## PLEOSDRAFT_1053876 60S ribosomal protein L16 in Pleurotus ostreatus

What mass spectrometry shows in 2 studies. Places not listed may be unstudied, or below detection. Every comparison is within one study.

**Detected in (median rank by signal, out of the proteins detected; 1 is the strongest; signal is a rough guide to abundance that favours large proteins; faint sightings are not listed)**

  cultured cells; no. 94 of 3500 (2 studies, 82 to 110)

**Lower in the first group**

  xylose only vs glucose only as carbon source, in Pleurotus ostreatus mycelium grown in submerged culture: 1.5-fold (n=2)
  30% glucose/70% xylose vs glucose only as carbon source, in Pleurotus ostreatus mycelium grown in submerged culture: 1.7-fold (n=2)